# anxa1.1 Annexin, Xenopus tropicalis

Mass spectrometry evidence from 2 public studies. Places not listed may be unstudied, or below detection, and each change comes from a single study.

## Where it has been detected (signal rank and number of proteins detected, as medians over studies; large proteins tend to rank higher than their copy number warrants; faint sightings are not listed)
toe tip; #28 of 2300 (1 study)
toe tip with claw; #34 of 2100 (1 study)
back skin; #57 of 2100 (1 study)

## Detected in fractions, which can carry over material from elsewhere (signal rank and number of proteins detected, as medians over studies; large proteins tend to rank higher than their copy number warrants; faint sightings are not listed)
skin, stratum corneum; #130 of 1200 (1 study)